## asparagine synthetase a, putative (Tb927.7.1110) in Trypanosoma brucei

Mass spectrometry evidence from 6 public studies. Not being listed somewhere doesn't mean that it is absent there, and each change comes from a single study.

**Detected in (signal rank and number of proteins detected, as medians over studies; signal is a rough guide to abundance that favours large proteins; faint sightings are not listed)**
- bloodstream form — rank 200 of 3900 (1 study)
- cultured cells — rank 260 of 3700 (4 studies, 170 to 410)

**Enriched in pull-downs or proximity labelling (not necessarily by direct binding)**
- streptavidin pull-downs of biotinylated proteins from Trypanosoma brucei bloodstream-form cells; PABP1-TurboID pull-down vs untagged wild-type control: quantified only in PABP1 bait (n=3)